# PE P-16:1_18:2

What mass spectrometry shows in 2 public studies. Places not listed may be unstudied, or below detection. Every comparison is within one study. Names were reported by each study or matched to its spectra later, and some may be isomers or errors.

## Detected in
subcutaneous adipose tissue (Homo sapiens): 1 study
visceral adipose tissue (Homo sapiens): 1 study
MIA PaCa-2 cells (Homo sapiens): 1 study

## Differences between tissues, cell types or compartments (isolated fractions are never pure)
Homo sapiens | visceral vs subcutaneous adipose tissue, lean | 3.6× higher (n=3)
Homo sapiens | visceral vs subcutaneous adipose tissue, obese | 2.6× higher (n=6)